**Glycine max LOC100813817 (Uncharacterized protein)**

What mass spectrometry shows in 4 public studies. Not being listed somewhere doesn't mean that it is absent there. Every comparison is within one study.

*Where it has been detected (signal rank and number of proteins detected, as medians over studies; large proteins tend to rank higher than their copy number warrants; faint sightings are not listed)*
seed  #1300 of 3500 (1 study)
alternative protein food  #1400 of 4300 (1 study)
leaf  #2800 of 7200 (1 study)

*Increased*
roots including hypocotyl of 4-day-old soybean seedlings, flooding-tolerant mutant line; flooding (2 days) vs non-flooded, in mutant line: 3-fold (n=3)